# A0A287T290 Uncharacterized protein, Hordeum vulgare

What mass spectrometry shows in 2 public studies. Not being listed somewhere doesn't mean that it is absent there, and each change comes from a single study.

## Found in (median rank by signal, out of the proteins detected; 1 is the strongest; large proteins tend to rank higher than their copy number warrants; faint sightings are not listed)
root [no. 850 of 1900 (1 study)]
shoot [no. 1100 of 1800 (1 study)]

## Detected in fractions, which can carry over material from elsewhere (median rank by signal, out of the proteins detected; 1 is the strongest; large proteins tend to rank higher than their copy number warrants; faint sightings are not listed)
root tip, chromosome-depleted fraction [no. 1100 of 4200 (1 study)]

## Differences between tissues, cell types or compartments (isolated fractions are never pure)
shoot vs root, untreated — Hordeum vulgare — 1.6-fold lower (n=3)